== GGA1 – ADP-ribosylation factor-binding protein GGA1 in Homo sapiens (entries 1 to 256 of 512) ==

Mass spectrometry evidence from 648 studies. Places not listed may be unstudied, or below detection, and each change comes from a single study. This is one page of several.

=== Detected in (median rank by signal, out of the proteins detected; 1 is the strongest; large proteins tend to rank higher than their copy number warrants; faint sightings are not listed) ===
• blood serum [no. 500 of 1300 (1 study)]
• testis [no. 1300 of 5700 (1 study)]
• urothelial cells (Homo sapiens with BK polyomavirus) [no. 1600 of 7500 (1 study)]
• mammary epithelial and breast cancer cell lines [no. 1200 of 4300 (1 study)]
• urothelial cells [no. 1700 of 7500 (1 study)]
• patient-derived tumoroids [no. 1600 of 6600 (1 study)]
• iPSC-derived neuronal cells [no. 1700 of 7600 (1 study)]
• iPSC-derived macrophages [no. 1700 of 7200 (2 studies, 890 to 2500)]
• SK-MEL-239 cells [no. 1400 of 4700 (1 study)]
• lymphoma cell lines [no. 1900 of 9100 (1 study)]
• SK-MEL-28 cells [no. 2100 of 11000 (1 study)]
• induced neurons [no. 1800 of 7800 (2 studies, 1100 to 2600)]
• telencephalic organoids [no. 1600 of 5900 (1 study)]
• skeletal muscle fibers [no. 1100 of 2800 (2 studies, 870 to 1400)]
• MCF7 and T47D cells [no. 1900 of 7400 (1 study)]
• lung [no. 1800 of 7300 (4 studies, 300 to 2900)]
• MDA-MB-468 cells [no. 1800 of 6700 (3 studies, 1700 to 3500)]
• LPS141 cells [no. 1800 of 6600 (1 study)]
• NALM-6 cells [no. 2000 of 8100 (1 study)]
• Hs 578T cells [no. 1700 of 5500 (1 study)]
• KM12L4a cells [no. 1700 of 5600 (1 study)]
• SNU-C5 cells (Homo sapiens with Escherichia coli) [no. 2200 of 9100 (1 study)]
• intestinal epithelial cell monolayers [no. 1700 of 5500 (1 study)]
• AMO-1 cells [no. 1500 of 3900 (2 studies)]
• LS180 cells [no. 2500 of 11000 (1 study)]
• SNU-C5 cells [no. 2100 of 8000 (1 study)]
• KMS-34 cells [no. 1600 of 4700 (1 study)]
• skin fibroblasts [no. 2100 of 7300 (2 studies, 1600 to 2600)]
• SEM cells [no. 2200 of 8100 (1 study)]
• 22Rv1 cells [no. 2000 of 6300 (4 studies, 1000 to 2600)]
• blood platelets [no. 1500 of 3700 (2 studies, 860 to 2200)]
• colon goblet cells [no. 2100 of 6800 (1 study)]
• stem cell-derived islets [no. 1700 of 4700 (1 study)]
• AC16 cells [no. 2100 of 6500 (2 studies, 780 to 3300)]
• renal proximal tubular epithelial cells [no. 2200 of 7500 (1 study)]
• GSC456 glioblastoma stem cells [no. 2200 of 7000 (1 study)]
• prefrontal cortex [no. 2400 of 8500 (1 study)]
• renal proximal tubular epithelial cells (Homo sapiens with BK polyomavirus) [no. 2300 of 7500 (1 study)]
• MM.1S cells [no. 2000 of 5600 (8 studies, middle half 1700 to 2500)]
• synovial membrane [no. 2200 of 7000 (1 study)]
• MNT-1 cells [no. 2000 of 5800 (2 studies, 1700 to 2300)]
• coronary artery smooth muscle cells [no. 1700 of 4000 (1 study)]
• OE33 cells [no. 2000 of 5500 (1 study)]
• HFFF-TERT fibroblasts (Homo sapiens with human cytomegalovirus) [no. 2300 of 7300 (1 study)]
• monocyte-derived macrophages [no. 2000 of 5700 (6 studies, 1100 to 3900)]
• OCI-Ly1 cells [no. 2400 of 7900 (1 study)]
• midbrain organoids [no. 2200 of 6300 (1 study)]
• dorsolateral prefrontal cortex [no. 1500 of 2800 (1 study)]
• mature monocyte-derived dendritic cells (Homo sapiens with human herpesvirus 1) [no. 1700 of 3800 (1 study)]
• HCT-15 cells [no. 2200 of 5900 (2 studies, 1100 to 3200)]
• hTERT RPE-1 cells [no. 2500 of 7800 (2 studies, 2200 to 2700)]
• hematopoietic stem cells [no. 1700 of 3500 (1 study)]
• SW1990 cells [no. 2400 of 7000 (1 study)]
• iPSC-derived microglia [no. 2000 of 4800 (4 studies, 1500 to 2900)]
• AGS cells [no. 2100 of 5300 (3 studies, 1900 to 3200)]
• adrenal gland [no. 2400 of 6900 (2 studies, 2100 to 2700)]
• OPM-2 cells [no. 2600 of 8100 (1 study)]
• Hep3B2.1-7 cells [no. 2300 of 6600 (1 study)]
• HCC1937 cells [no. 1800 of 4100 (1 study)]
• mature monocyte-derived dendritic cells [no. 1800 of 3800 (1 study)]
• 1321N1 cells [no. 3000 of 11000 (1 study)]
• SK-BR-3 cells [no. 2200 of 5600 (3 studies, 1700 to 3900)]
• pancreatic tumor [no. 2700 of 8200 (2 studies, 2400 to 2900)]
• skin-derived mast cells [no. 1900 of 4100 (1 study)]
• monocyte-derived mature dendritic cells [no. 1800 of 3900 (1 study)]
• GP2d cells [no. 2300 of 6200 (1 study)]
• perirhinal cortex [no. 2100 of 4900 (1 study)]
• OE19 cells [no. 1700 of 3200 (1 study)]
• double-positive cells [no. 2200 of 5800 (1 study)]
• neutrophils [no. 1800 of 3800 (2 studies, 900 to 2700)]
• iPSC-derived neural cells [no. 2700 of 8300 (1 study)]
• IMR-90 cells [no. 2600 of 7500 (1 study)]
• neurons [no. 2300 of 5800 (1 study)]
• kidney tubulointerstitium [no. 2500 of 6800 (1 study)]
• U1 cells (Homo sapiens with Human immunodeficiency virus 1) [no. 2400 of 6400 (1 study)]
• platelets [no. 1900 of 3800 (2 studies, 1300 to 2400)]
• monocyte-derived mature dendritic cells (Homo sapiens with Human alphaherpesvirus 1) [no. 1900 of 3900 (1 study)]
• Calu-3 cells (Homo sapiens with Severe acute respiratory syndrome coronavirus 2) [no. 2600 of 7400 (4 studies, 1700 to 3400)]
• DAOY cells [no. 2600 of 7000 (1 study)]
• hippocampus [no. 2100 of 4700 (2 studies, 1300 to 2900)]
• esophagus [no. 2400 of 5800 (3 studies, 2300 to 3100)]
• Huh-7 Lunet cells [no. 1600 of 2700 (1 study)]
• iPSC-derived neurons [no. 2700 of 7500 (4 studies, 2300 to 3800)]
• pleura [no. 2300 of 5500 (1 study)]
• ovarian clear cell carcinoma cells [no. 2400 of 6100 (1 study)]
• mature monocyte-derived dendritic cells (Homo sapiens with human herpesvirus 2) [no. 1900 of 3800 (1 study)]
• microglia [no. 2600 of 7200 (1 study)]
• bronchial epithelial cells (Homo sapiens with Severe acute respiratory syndrome-related coronavirus) [no. 2300 of 5400 (1 study)]
• cerebral cortex [no. 2400 of 5600 (3 studies)]
• Huh7 xenograft tumor (Homo sapiens with Mus musculus) [no. 2100 of 4400 (1 study)]
• fibroblasts (Homo sapiens with human cytomegalovirus) [no. 2600 of 6600 (1 study)]
• iPSC-derived retinal pigment epithelium [no. 2800 of 7600 (1 study)]
• articular chondrocytes [no. 2700 of 7200 (1 study)]
• RC-K8 cells [no. 2800 of 7800 (1 study)]
• Flp-In T-REx 293 cells [no. 2900 of 8300 (1 study)]
• melanoma [no. 2700 of 7400 (2 studies, 2400 to 3100)]
• NCI-H929 cells [no. 3000 of 8500 (1 study)]
• iPSC-derived myoblasts [no. 2400 of 5700 (1 study)]
• colon organoids [no. 2400 of 5400 (2 studies, 2300 to 2400)]
• NB1 cells [no. 2900 of 8300 (2 studies, 2500 to 3400)]
• HEK293 cells [no. 2700 of 7100 (30 studies, middle half 2200 to 3500)]
• CD34+ hematopoietic stem/progenitor cells [no. 2700 of 7000 (1 study)]
• TEX cells [no. 2700 of 6800 (1 study)]
• KM12C cells [no. 2700 of 6800 (1 study)]
• Ewing sarcoma cells [no. 2800 of 7300 (1 study)]
• circulating osteoprogenitor cells [no. 1700 of 2900 (1 study)]
• valve interstitial cells [no. 2900 of 7600 (1 study)]
• OMM2.5 cells [no. 1900 of 3400 (1 study)]
• macrophages [no. 2000 of 3900 (1 study)]
• Flp-In 293 cells [no. 2900 of 7700 (1 study)]
• Jurkat cells [no. 2600 of 6400 (14 studies, middle half 2000 to 2900)]
• kidney tubular epithelial cells [no. 3200 of 9200 (1 study)]
• MDA-MB-415 cells [no. 2100 of 4000 (1 study)]
• WM-266-4 cells [no. 1600 of 2500 (1 study)]
• Ishikawa cells [no. 2700 of 6800 (1 study)]
• monocyte-derived mature dendritic cells (Homo sapiens with Human alphaherpesvirus 2) [no. 2100 of 3900 (1 study)]
• U937 cells [no. 2500 of 5800 (5 studies, 1900 to 3500)]
• colorectal tumor [no. 3000 of 8000 (2 studies, 2800 to 3200)]
• T-ALL cells [no. 2900 of 7500 (1 study)]
• prostate cancer organoids [no. 2800 of 7100 (1 study)]
• Ramos cells [no. 2500 of 5500 (4 studies, 2200 to 3000)]
• kidney cortex [no. 2600 of 6200 (1 study)]
• tear fluid [no. 1900 of 3200 (2 studies, 1900 to 2000)]
• T2 cells [no. 2300 of 4700 (1 study)]
• bronchial epithelial cells (Homo sapiens with Severe acute respiratory syndrome coronavirus 2) [no. 2500 of 5400 (1 study)]
• colorectal cancer organoids [no. 2700 of 6300 (2 studies, 1800 to 3600)]
• SH-SY5Y cells [no. 2900 of 7500 (11 studies, middle half 2500 to 3400)]
• frontal lobe [no. 1900 of 3000 (1 study)]
• K029A cells [no. 2800 of 6600 (1 study)]
• HEK293T cells [no. 2600 of 6000 (28 studies, middle half 1900 to 3200)]
• RPMI-8226 cells [no. 2700 of 6200 (2 studies, 2100 to 3300)]
• pluripotent stem cells [no. 2600 of 5600 (1 study)]
• EGI-1 cells [no. 2600 of 5800 (1 study)]
• Merkel cell carcinoma xenograft tumor (Homo sapiens with Mus musculus) [no. 3600 of 11000 (1 study)]
• LP-1 cells [no. 3100 of 8100 (1 study)]
• luminal progenitor cells [no. 2600 of 5800 (1 study)]
• transplanted colon organoids [no. 2400 of 4700 (1 study)]
• HFF-1 cells [no. 2800 of 6500 (2 studies, 420 to 5200)]
• brain [no. 2500 of 5100 (3 studies, 1400 to 3400)]
• hippocampal graft (Homo sapiens with Mus musculus) [no. 3100 of 7600 (1 study)]
• white matter [no. 2900 of 6900 (1 study)]
• A549 cells (Homo sapiens with Simian adenovirus Y25 with Severe acute respiratory syndrome coronavirus 2) [no. 2800 of 6400 (1 study)]
• temporal cortex [no. 2600 of 5300 (1 study)]
• Expi293F cells [no. 2000 of 3400 (1 study)]
• lentoid bodies [no. 3300 of 8700 (1 study)]
• THP-1 macrophages [no. 2500 of 4900 (7 studies, 830 to 2900)]
• SK-N-BE(2) cells [no. 2800 of 6600 (2 studies, 2200 to 3500)]
• OCI-AML3 cells [no. 2300 of 4300 (3 studies, 1000 to 3100)]
• Mast97 cells [no. 3300 of 8700 (1 study)]
• blood neutrophils [no. 2300 of 4200 (4 studies, 1600 to 3200)]
• HPAC cells [no. 2800 of 6100 (1 study)]
• HAP1 cells [no. 3000 of 7100 (8 studies, middle half 2600 to 3400)]
• A2780 cells [no. 3100 of 7600 (2 studies, 3000 to 3200)]
• MAST109 cells [no. 3300 of 8700 (1 study)]
• PL-21 cells [no. 2700 of 5700 (1 study)]
• SUM159PT cells [no. 3000 of 6800 (2 studies, 2800 to 3100)]
• bronchial epithelial cells [no. 2600 of 5500 (1 study)]
• U2OS cells [no. 2800 of 5900 (16 studies, middle half 2100 to 3000)]
• THP-1 macrophages (Homo sapiens with Vaccinia virus) [no. 3100 of 7200 (1 study)]
• VL-17A cells [no. 2800 of 6100 (1 study)]
• mesangial cells [no. 3000 of 6800 (1 study)]
• giant cell tumor of bone cells [no. 3000 of 7000 (1 study)]
• CA1 region of hippocampus [no. 2700 of 5300 (1 study)]
• skin organoid epidermis [no. 3100 of 7100 (1 study)]
• THP-1 cells [no. 2900 of 6100 (9 studies, middle half 2500 to 3400)]
• EOL-1 cells [no. 2800 of 5900 (1 study)]
• peripheral blood mononuclear cells [no. 2900 of 6100 (4 studies, 2300 to 3500)]
• ovarian tumor [no. 3100 of 7300 (3 studies, 2900 to 4000)]
• anterior lens capsule [no. 2700 of 5500 (1 study)]
• imBMEP-A cells [no. 2200 of 3500 (1 study)]
• HEK293 Flp-In cells [no. 3400 of 8400 (1 study)]
• liver [no. 2900 of 6100 (5 studies, 2700 to 4100)]
• MV4-11 cells [no. 3000 of 6700 (5 studies, 2200 to 3900)]
• aortic smooth muscle cells [no. 2700 of 5300 (1 study)]
• HFFF-TERT fibroblasts [no. 3100 of 6900 (2 studies, 2800 to 3400)]
• UPMM2 cells [no. 2000 of 3000 (1 study)]
• KM12SM cells [no. 3100 of 6700 (1 study)]
• BE(2)-C cells [no. 2800 of 5400 (2 studies, 550 to 5000)]
• N/TERT-1 keratinocytes [no. 3100 of 6900 (1 study)]
• HCT116 cells [no. 3000 of 6500 (18 studies, middle half 2700 to 3500)]
• SNU-423 cells [no. 3100 of 6600 (1 study)]
• pancreatic neuroendocrine neoplasm [no. 3200 of 7000 (1 study)]
• mesenchymal stem cells [no. 3100 of 6900 (2 studies, 2800 to 3500)]
• MOLT-4 cells [no. 2800 of 5600 (2 studies, 2400 to 3300)]
• enteroids [no. 3000 of 6300 (1 study)]
• blood outgrowth endothelial cells [no. 3500 of 8300 (1 study)]
• A549-ACE2 cells [no. 2900 of 5700 (2 studies, 2600 to 3100)]
• pheochromocytoma cells [no. 2300 of 3600 (1 study)]
• breast tumor [no. 2700 of 4900 (3 studies, 2000 to 3100)]
• bronchoalveolar lavage fluid [no. 2600 of 4600 (1 study)]
• iPS cells [no. 3200 of 7100 (2 studies, 2600 to 3900)]
• MRC-5 cells (Homo sapiens with Simian adenovirus Y25 with Severe acute respiratory syndrome coronavirus 2) [no. 3000 of 5900 (1 study)]
• LNCaP AI cells [no. 3100 of 6700 (1 study)]
• frontal cortex [no. 2200 of 3300 (3 studies, 1000 to 2800)]
• SKM-1 cells [no. 3000 of 6000 (1 study)]
• NCI-H1568 cells [no. 3300 of 7200 (1 study)]
• prostate cancer cells [no. 3500 of 8400 (2 studies, 2200 to 4900)]
• Huh7 cells [no. 3400 of 7600 (7 studies, 2600 to 4500)]
• HFFF-TERT fibroblasts (Homo sapiens with Vaccinia virus) [no. 3200 of 6900 (2 studies, 2900 to 3600)]
• LM2 cells [no. 3300 of 7400 (1 study)]
• UPMM3 cells [no. 2200 of 3200 (1 study)]
• cardiac endothelial cells [no. 3600 of 8400 (1 study)]
• colon mucosa [no. 2700 of 4900 (1 study)]
• bone marrow mesenchymal stem cells [no. 3300 of 7100 (1 study)]
• carotid atherosclerotic plaque [no. 2600 of 4400 (1 study)]
• MDA-MB-231 cells [no. 3100 of 6200 (15 studies, middle half 2300 to 3300)]
• Huh7 cells (Homo sapiens with SARS coronavirus) [no. 3100 of 6500 (1 study)]
• cerebellum [no. 2300 of 3300 (2 studies, 1900 to 2600)]
• BT-474 cells [no. 3500 of 8000 (2 studies, 3300 to 3700)]
• PLB-985 cells [no. 3000 of 5900 (1 study)]
• cultured cancer cells [no. 3600 of 8300 (1 study)]
• MOLM-13 cells [no. 3400 of 7600 (2 studies, 3000 to 3800)]
• MD55A3 cells [no. 3500 of 7700 (1 study)]
• medulloblastoma [no. 3500 of 7700 (2 studies, 3100 to 3800)]
• neural stem cells [no. 3600 of 8400 (2 studies, 3200 to 4000)]
• cortical organoids [no. 2900 of 5500 (2 studies, 2600 to 3200)]
• trophectoderm-like cells [no. 3700 of 8600 (1 study)]
• Calu-3 cells [no. 3400 of 7400 (2 studies, 3200 to 3700)]
• OCI-AML2 cells [no. 2900 of 5200 (2 studies, 2700 to 3100)]
• EBC-1 cells [no. 2800 of 5000 (2 studies, 1700 to 3900)]
• cerebral organoids [no. 3300 of 6800 (4 studies, 2200 to 4000)]
• HT-29 cells [no. 3600 of 8300 (4 studies, 3200 to 4200)]
• kidney tubules [no. 2800 of 5000 (1 study)]
• A549-ACE2 cells (Homo sapiens with Severe acute respiratory syndrome coronavirus 2) [no. 3000 of 5700 (3 studies, 2600 to 4000)]
• MCF10A cells [no. 3400 of 7400 (3 studies, 2700 to 4000)]
• BeWo b30 cells [no. 2300 of 3300 (1 study)]
• liver endothelial cells [no. 3700 of 8400 (1 study)]
• colon [no. 2700 of 4600 (4 studies, 2000 to 3000)]
• urinary bladder [no. 2700 of 4600 (1 study)]
• HSB-2 cells [no. 2300 of 3300 (1 study)]
• MRC-5 cells [no. 3100 of 5900 (1 study)]
• HFFF-TERT fibroblasts (Homo sapiens with Human betaherpesvirus 5) [no. 3600 of 7800 (1 study)]
• Kasumi-1 cells [no. 2900 of 5000 (2 studies, 2300 to 3500)]
• Panc 10.05 cells [no. 3000 of 5500 (1 study)]
• NBL-S cells [no. 2500 of 3900 (1 study)]
• T47D cells [no. 3000 of 5300 (4 studies, 1400 to 4100)]
• aortic endothelial cells [no. 3700 of 8600 (1 study)]
• SK-MEL-147 cells [no. 3600 of 8000 (1 study)]
• nasal epithelium ALI culture [no. 2700 of 4300 (1 study)]
• KM12 cells [no. 3000 of 5500 (2 studies, 2200 to 3800)]
• H441 cells [no. 3600 of 7700 (2 studies, 3300 to 3800)]
• coronary artery endothelial cells [no. 2800 of 4800 (2 studies)]
• chronic lymphocytic leukemia cells [no. 2500 of 3800 (3 studies, 2000 to 2600)]
• Caco-2 cells [no. 3200 of 6300 (2 studies, 3000 to 3500)]
• jejunal enteroids [no. 3300 of 6700 (1 study)]
• ML-2 cells [no. 3100 of 5800 (1 study)]
• HBEC3-KT cells [no. 2800 of 4600 (1 study)]
• induced pluripotent stem cells [no. 3600 of 7800 (8 studies, middle half 2900 to 3800)]
• SW480 cells [no. 3500 of 7400 (6 studies, 2000 to 4600)]
• Huh7 cells (Homo sapiens with MERS coronavirus) [no. 3400 of 6900 (1 study)]
• kidney endothelial cells [no. 3800 of 8500 (1 study)]
• BT-549 cells [no. 3400 of 7000 (3 studies, 3100 to 4900)]
• keratinocytes [no. 2700 of 4500 (2 studies, 2200 to 3200)]
• QBI-293 cells [no. 3400 of 7000 (1 study)]
• T24 cells [no. 3600 of 7700 (2 studies, 3500 to 3700)]
• A431/CCKBR cells [no. 2400 of 3500 (1 study)]